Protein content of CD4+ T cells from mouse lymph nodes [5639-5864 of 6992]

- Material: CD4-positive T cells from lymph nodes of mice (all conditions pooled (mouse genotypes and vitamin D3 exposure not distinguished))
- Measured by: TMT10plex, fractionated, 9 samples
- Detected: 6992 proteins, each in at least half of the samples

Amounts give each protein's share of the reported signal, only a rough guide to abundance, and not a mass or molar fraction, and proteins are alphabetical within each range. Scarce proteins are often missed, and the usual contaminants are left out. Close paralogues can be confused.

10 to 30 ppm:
gene	accession	protein
Actr6	Q9D864	Actin-related protein 6
Adat1	Q9JHI2	tRNA-specific adenosine deaminase 1
Adss1	P28650	Adenylosuccinate synthetase isozyme 1
Aida	Q8C4Q6	Axin interactor, dorsalization-associated protein
Airim	Q499E6	AFG2-interacting ribosome maturation factor
Akap10	O88845	A-kinase anchor protein 10, mitochondrial
Akt1s1	Q9D1F4	Proline-rich AKT1 substrate 1
Alg8	Q6P8H8	Dolichyl pyrophosphate Glc1Man9GlcNAc2 alpha-1,3-glucosyltransferase
Alkbh6	Q8K2U2	Probable RNA/DNA demethylase ALKBH6
Als2	Q920R0	Alsin
Arl14ep	Q8BIX3	ARL14 effector protein
Atf1	P81269	Cyclic AMP-dependent transcription factor ATF-1
Atg101	Q9D8Z6	Autophagy-related protein 101
B4galt1	P15535	Beta-1,4-galactosyltransferase 1
Bcl2	P10417	Apoptosis regulator Bcl-2
Bcs1l	Q9CZP5	Mitochondrial chaperone BCS1
Bdp1	Q571C7	Transcription factor TFIIIB component B'' homolog
Bmp2k	Q91Z96	BMP-2-inducible protein kinase
Borcs6	Q9D6W8	BLOC-1-related complex subunit 6
Borcs8	Q9D6Y4	BLOC-1-related complex subunit 8
Bpgm	P15327	Bisphosphoglycerate mutase
Brca2	P97929	Breast cancer type 2 susceptibility protein homolog
Bsdc1	Q80Y55	BSD domain-containing protein 1
Ca1	P13634	Carbonic anhydrase 1
Cacul1	Q8R0X2	CDK2-associated and cullin domain-containing protein 1
Cbx6	Q9DBY5	Chromobox protein homolog 6
Cd81	P35762	CD81 antigen
Cdc37l1	Q9CZP7	Hsp90 co-chaperone Cdc37-like 1
Cdk8	Q8R3L8	Cyclin-dependent kinase 8
Cdkn2d	Q60773	Cyclin-dependent kinase 4 inhibitor D
Cdt1	Q8R4E9	DNA replication factor Cdt1
Cfap36	Q8C6E0	Cilia- and flagella-associated protein 36
Chka	O54804	Choline kinase alpha
Chst12	Q99LL3	Carbohydrate sulfotransferase 12
Cmpk2	Q3U5Q7	UMP-CMP kinase 2, mitochondrial
Cnot7	Q60809	CCR4-NOT transcription complex subunit 7
Coa6	Q8BGD8	Cytochrome c oxidase assembly factor 6 homolog
Cramp1	Q6PG95	Protein cramped-like
Csrp2	P97314	Cysteine and glycine-rich protein 2
Cybb	Q61093	NADPH oxidase 2
Cyhr1	Q9QXA1	Cysteine and histidine-rich protein 1
Cyth2	P63034	Cytohesin-2
Dag1	Q62165	Dystroglycan 1
Dapp1	Q9QXT1	Dual adapter for phosphotyrosine and 3-phosphotyrosine and 3-phosphoinositide
Ddx59	Q9DBN9	Probable ATP-dependent RNA helicase DDX59
Dennd3	A2RT67	DENN domain-containing protein 3
Dffb	O54788	DNA fragmentation factor subunit beta
E4f1	Q8CCE9	Transcription factor E4F1
Ebag9	Q9D0V7	Receptor-binding cancer antigen expressed on SiSo cells
Eef1akmt1	Q9CY45	EEF1A lysine methyltransferase 1
Emc6	Q9CQW0	ER membrane protein complex subunit 6
Endod1	Q8C522	Endonuclease domain-containing 1 protein
Epc2	Q8C0I4	Enhancer of polycomb homolog 2
Eral1	Q9CZU4	GTPase Era, mitochondrial
Ercc6	F8VPZ5	DNA excision repair protein ERCC-6
Ezh1	P70351	Histone-lysine N-methyltransferase EZH1
Fahd2a	Q3TC72	Oxaloacetate tautomerase Fahd2a, mitochondrial
Fam118a	Q91YN1	Protein FAM118A
Fam53b	Q8BGR5	Protein FAM53B
Fanca	Q9JL70	Fanconi anemia group A protein homolog
Fbrs	Q8R089	Probable fibrosin-1
Fbxo7	Q3U7U3	F-box only protein 7
Flvcr1	B2RXV4	Choline/ethanolamine transporter FLVCR1
Flywch1	Q8CI03	FLYWCH-type zinc finger-containing protein 1
Foxp3	Q99JB6	Forkhead box protein P3
Garre1	Q8C5X1	Granule associated Rac and RHOG effector 1
Gas2	P11862	Growth arrest-specific protein 2
Gatc	Q8CBY0	Glutamyl-tRNA(Gln) amidotransferase subunit C, mitochondrial
Gem	P55041	GTP-binding protein GEM
Gemin6	Q9CX53	Gem-associated protein 6
Gemin7	Q9CWY4	Gem-associated protein 7
Gemin8	Q8BHE1	Gem-associated protein 8
Ggact	Q923B0	Gamma-glutamylaminecyclotransferase
Ggt7	Q99JP7	Glutathione hydrolase 7
Glrx2	Q923X4	Glutaredoxin-2, mitochondrial
Gpat4	Q8K2C8	Glycerol-3-phosphate acyltransferase 4
Gpld1	O70362	Phosphatidylinositol-glycan-specific phospholipase D
Gtf2a1	Q99PM3	Transcription initiation factor IIA subunit 1
Gzma	P11032	Granzyme A
Hif1an	Q8BLR9	Hypoxia-inducible factor 1-alpha inhibitor
Hmbox1	Q8BJA3	Homeobox-containing protein 1
Hmces	Q8R1M0	Abasic site processing protein HMCES
Hmgn3	Q9DCB1	High mobility group nucleosome-binding domain-containing protein 3
Hps5	P59438	BLOC-2 complex member HPS5
Hps6	Q8BLY7	BLOC-2 complex member HPS6
Iba57	Q8CAK1	Iron-sulfur cluster assembly factor IBA57, mitochondrial
Ice1	E9Q286	Little elongation complex subunit 1
Ido1	P28776	Indoleamine 2,3-dioxygenase 1
Igfbp4	P47879	Insulin-like growth factor-binding protein 4
Ikzf5	Q8BU00	Zinc finger protein Pegasus
Il2rb	P16297	Interleukin-2 receptor subunit beta
Ing5	Q9D8Y8	Inhibitor of growth protein 5
Ipo13	Q8K0C1	Importin-13
Irak2	Q8CFA1	Interleukin-1 receptor-associated kinase-like 2
Irs2	P81122	Insulin receptor substrate 2
Isca1	Q9D924	Iron-sulfur cluster assembly 1 homolog, mitochondrial
Isg20	Q9JL16	Interferon-stimulated gene 20 kDa protein
Itfg2	Q91WI7	KICSTOR complex protein ITFG2
Jagn1	Q5XKN4	Protein jagunal homolog 1
Jmjd7	P0C872	Bifunctional peptidase and (3S)-lysyl hydroxylase Jmjd7
Kansl1	Q80TG1	KAT8 regulatory NSL complex subunit 1
Kansl2	Q8BQR4	KAT8 regulatory NSL complex subunit 2
Kctd12	Q6WVG3	BTB/POZ domain-containing protein KCTD12
Lamc1	P02468	Laminin subunit gamma-1
Lgalsl	Q8VED9	Galectin-related protein
Lin37	Q9D8N6	Protein lin-37 homolog
Lingo4	Q149C3	Leucine-rich repeat and immunoglobulin-like domain containing-NOGO receptor-interacting protein 4
Lman2l	P59481	VIP36-like protein
Lmf1	Q3U3R4	Lipase maturation factor 1
Lrrc14	Q8VC16	Leucine-rich repeat-containing protein 14
Map3k8	Q07174	Mitogen-activated protein kinase kinase kinase 8
Mapda	Q80SY6	N6-Methyl-AMP deaminase
Mapk8	Q91Y86	Mitogen-activated protein kinase 8
Mcm8	Q9CWV1	DNA helicase MCM8
Mef2d	Q63943	Myocyte-specific enhancer factor 2D
Mindy2	Q6PDI6	Ubiquitin carboxyl-terminal hydrolase MINDY-2
Mmgt1	Q8K273	ER membrane protein complex subunit 5
Mon1b	Q8BMQ8	Vacuolar fusion protein MON1 homolog B
Mpg	Q04841	DNA-3-methyladenine glycosylase
Mrpl33	Q9CQP0	Large ribosomal subunit protein bL33m
Mrps17	Q9CQE3	Small ribosomal subunit protein uS17m
Mrs2	Q5NCE8	Magnesium transporter MRS2 homolog, mitochondrial
Mterf4	Q8BVN4	Transcription termination factor 4, mitochondrial
Mtg2	A2AFK4	Mitochondrial ribosome-associated GTPase 2
Mtm1	Q9Z2C5	Myotubularin
Mtmr14	Q8VEL2	Phosphatidylinositol-3,5-bisphosphate 3-phosphatase MTMR14
Mycbp	Q9EQS3	c-Myc-binding protein
Mzb1	Q9D8I1	Marginal zone B- and B1-cell-specific protein
Nagk	Q9QZ08	N-acetyl-D-glucosamine kinase
Ndufa1	O35683	NADH dehydrogenase [ubiquinone] 1 alpha subcomplex subunit 1
Ndufaf5	A2APY7	Arginine-hydroxylase NDUFAF5, mitochondrial
Necap1	Q9CR95	Adaptin ear-binding coat-associated protein 1
Nf2	P46662	Merlin
Nfkbie	O54910	NF-kappa-B inhibitor epsilon
Nme7	Q9QXL8	Nucleoside diphosphate kinase homolog 7
Ntpcr	Q9CQA9	Cancer-related nucleoside-triphosphatase homolog
Oxr1	Q4KMM3	Oxidation resistance protein 1
Paat	Q9D2Q3	ATPase PAAT
Pard6b/Pard6g	Q9JK83	Partitioning defective 6 homolog beta
Pbxip1	Q3TVI8	Pre-B-cell leukemia transcription factor-interacting protein 1
Pdcd1	Q02242	Programmed cell death protein 1
Pdp1	Q3UV70	[Pyruvate dehydrogenase [acetyl-transferring]]-phosphatase 1, mitochondrial
Peli1	Q8C669	E3 ubiquitin-protein ligase pellino homolog 1
Phf20l1	Q8CCJ9	PHD finger protein 20-like protein 1
Pibf1	E9Q6K3	Progesterone immunomodulatory binding factor 1
Pik3r2	O08908	Phosphatidylinositol 3-kinase regulatory subunit beta
Pkp2	Q9CQ73	Plakophilin-2
Plxnc1	Q9QZC2	Plexin-C1
Pole4	Q9CQ36	DNA polymerase epsilon subunit 4
Polr3g	Q6NXY9	DNA-directed RNA polymerase III subunit RPC7
Polrmt	Q8BKF1	DNA-directed RNA polymerase, mitochondrial
Prepl	Q8C167	Prolyl endopeptidase-like
Prkar2b	P31324	cAMP-dependent protein kinase type II-beta regulatory subunit
Prkra	Q9WTX2	Interferon-inducible double-stranded RNA-dependent protein kinase activator A
Pstk	Q8BP74	L-seryl-tRNA(Sec) kinase
Pter	Q60866	N-acetyltaurine hydrolase
Ptpn3	A2ALK8	Tyrosine-protein phosphatase non-receptor type 3
Ptpra	P18052	Receptor-type tyrosine-protein phosphatase alpha
Pzp	Q61838	Pregnancy zone protein
Q9D2X8	Q9D2X8	Uncharacterized protein C8orf76 homolog
Rasal1	Q9Z268	RasGAP-activating-like protein 1
Rbfa	Q6P3B9	Putative ribosome-binding factor A, mitochondrial
Rfx7	F8VPJ6	DNA-binding protein RFX7
Rmnd1	Q8CI78	Required for meiotic nuclear division protein 1 homolog
Rnf115	Q9D0C1	E3 ubiquitin-protein ligase RNF115
Rnf121	Q8R1Z9	E3 ubiquitin ligase Rnf121
Rreb1	Q3UH06	Ras-responsive element-binding protein 1
S1pr4	Q9Z0L1	Sphingosine 1-phosphate receptor 4
Scamp1	Q8K021	Secretory carrier-associated membrane protein 1
Scamp4	Q9JKV5	Secretory carrier-associated membrane protein 4
Selenok	Q9JLJ1	Selenoprotein K
Sema4f	Q9Z123	Semaphorin-4F
Sesn3	Q9CYP7	Sestrin-3
Shprh	Q7TPQ3	E3 ubiquitin-protein ligase SHPRH
Slc12a9	Q99MR3	Solute carrier family 12 member 9
Slc25a14/Slc25a30	Q9Z2B2	Brain mitochondrial carrier protein 1
Slc25a19	Q9DAM5	Mitochondrial thiamine pyrophosphate carrier
Slc25a51	Q5HZI9	Mitochondrial nicotinamide adenine dinucleotide transporter SLC25A51
Slc26a2	Q62273	Sulfate transporter
Slc2a6	Q3UDF0	Solute carrier family 2, facilitated glucose transporter member 6
Smad9	Q9JIW5	Mothers against decapentaplegic homolog 9
Snapc4	Q8BP86	snRNA-activating protein complex subunit 4
Sncb	Q91ZZ3	Beta-synuclein
Sp4	Q62445	Transcription factor Sp4
Spryd3	E9Q9B3	SPRY domain containing 3
Srek1ip1	Q4V9W2	Protein SREK1IP1
Stard4	Q99JV5	StAR-related lipid transfer protein 4
Stfa3/Stfa2	P35173	Stefin-3
Stk11ip	Q3TAA7	Serine/threonine-protein kinase 11-interacting protein
Syvn1	Q9DBY1	E3 ubiquitin-protein ligase synoviolin
Tab1	Q8CF89	TGF-beta-activated kinase 1 and MAP3K7-binding protein 1
Taf10	Q8K0H5	Transcription initiation factor TFIID subunit 10
Tango2	P54797	Transport and Golgi organization 2 homolog
Taok1	Q5F2E8	Serine/threonine-protein kinase TAO1
Tars3	Q8BLY2	Threonine--tRNA ligase 2, cytoplasmic
Tbc1d22a	Q8R5A6	TBC1 domain family member 22A
Tbc1d2b	Q3U0J8	TBC1 domain family member 2B
Timm22	Q9CQ85	Mitochondrial import inner membrane translocase subunit Tim22
Tinf2	Q9QXG9	TERF1-interacting nuclear factor 2
Tle5	P63002	TLE family member 5
Tmem245	B1AZA5	Transmembrane protein 245
Tmem50a	Q9CXL1	Transmembrane protein 50A
Tmem70	Q921N7	Transmembrane protein 70, mitochondrial
Traf5	P70191	TNF receptor-associated factor 5
Ubald2	Q8BQH4	UBA-like domain-containing protein 2
Ube2g2	P60605	Ubiquitin-conjugating enzyme E2 G2
Ubxn2a	Q99KJ0	UBX domain-containing protein 2A
Ucp2	P70406	Dicarboxylate carrier UCP2
Usp1	Q8BJQ2	Ubiquitin carboxyl-terminal hydrolase 1
Usp33	Q8R5K2	Ubiquitin carboxyl-terminal hydrolase 33
Usp37	Q8C0R0	Ubiquitin carboxyl-terminal hydrolase 37
Uxt	Q9WTZ0	Protein UXT
Vps13d	B1ART2	Vacuolar protein sorting 13D
Vps54	Q5SPW0	Vacuolar protein sorting-associated protein 54
Wwp2	Q9DBH0	NEDD4-like E3 ubiquitin-protein ligase WWP2
Xxylt1	Q3U4G3	Xyloside xylosyltransferase 1
Yipf3	Q3UDR8	Protein YIPF3
Yipf5	Q9EQQ2	Protein YIPF5
Zbtb2	Q3V3W4	Zinc finger and BTB domain containing 2
Zfp644	E9QA22	Zinc finger protein 644
Zfp958	F6R9A8	Zinc finger protein 958
Zfyve16	Q80U44	Zinc finger FYVE domain-containing protein 16
Znf513	Q6PD29	Zinc finger protein 513
Znf787	Q8BIF9	Zinc finger protein 787
Zranb3	Q6NZP1	DNA annealing helicase and endonuclease ZRANB3
Zrsr2-ps1	Q64707	U2 small nuclear ribonucleoprotein auxiliary factor 35 kDa subunit-related protein 2-like